Title: LON2 Lon protease homolog 2, peroxisomal, Arabidopsis thaliana

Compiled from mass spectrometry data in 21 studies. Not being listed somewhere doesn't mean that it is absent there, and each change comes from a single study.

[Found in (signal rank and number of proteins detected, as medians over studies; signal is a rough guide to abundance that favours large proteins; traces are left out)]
- root — no. 1200 of 7800 (2 studies, 680 to 1800)
- seedling — no. 2500 of 4800 (10 studies, middle half 1600 to 3200)
- shoot — no. 2400 of 3700 (1 study)
- seed — no. 3600 of 7800 (1 study)
- whole plant — no. 4900 of 10000 (1 study)

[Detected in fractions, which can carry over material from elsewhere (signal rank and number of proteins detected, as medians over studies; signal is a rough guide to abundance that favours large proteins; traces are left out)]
- seed, polysomes — no. 1800 of 6400 (1 study)

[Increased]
- imbibed (48 h) vs after-ripened seeds, monosomal fraction [seeds of Arabidopsis thaliana accession Col-0]: 2.7× (n=3)
- imbibed (48 h) vs freshly harvested seeds, polysomal fraction [seeds of Arabidopsis thaliana accession Col-0]: 3.7× (n=3)
- 24 h white light vs 0 h (etiolated) [whole seedlings of Arabidopsis thaliana Col-0 grown 3 days in the dark]: 2.1× (n=3)

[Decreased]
- Cvi-0 vs Col-0, imbibed seeds, monosomal fraction [seeds of Arabidopsis thaliana accession Cvi-0 vs seeds of Arabidopsis thaliana accession Col-0]: 3.9× (n=3)
- Cvi-0 vs Col-0, imbibed seeds, polysomal fraction [seeds of Arabidopsis thaliana accession Cvi-0 vs seeds of Arabidopsis thaliana accession Col-0]: 3× (n=3)
- 150 mM NaCl for 2 days vs untreated, in Col-0 [seedlings of Arabidopsis thaliana Col-0]: 1.9× (n=3)
- var1-1 mutant vs wild type, under cold stress at 12 °C [whole Arabidopsis thaliana plants]: 1.9× (n=3)

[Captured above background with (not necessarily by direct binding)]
- 3HA-FBW2 pull-down vs Col-0 control [anti-HA immunoprecipitates from Arabidopsis thaliana seedlings]: quantified only in FBW2 bait (n=4)
- 3HA-FBW2 pull-down in ago1-27 mutant vs Col-0 control [anti-HA immunoprecipitates from Arabidopsis thaliana seedlings]: quantified only in FBW2 in ago1-27 (n=4)
- GFP-FREE1 pull-down vs GFP alone [anti-GFP pull-downs from Arabidopsis thaliana seedlings]: quantified only in GFP-FREE1 (n=3)
- AHA-labelled click enrichment vs no-AHA control [click-enriched newly synthesized proteins from Arabidopsis thaliana seedlings]: 2.9× (n=4)
- TurboID-YFP-LTI6b pull-down vs untagged rhm1-1 background [streptavidin pull-downs from biotin-treated rhm1-1 mutant seedlings expressing TurboID-YFP-LTI6b vs streptavidin pull-downs from biotin-treated rhm1-1 mutant seedlings without TurboID construct]: 3× (n=3)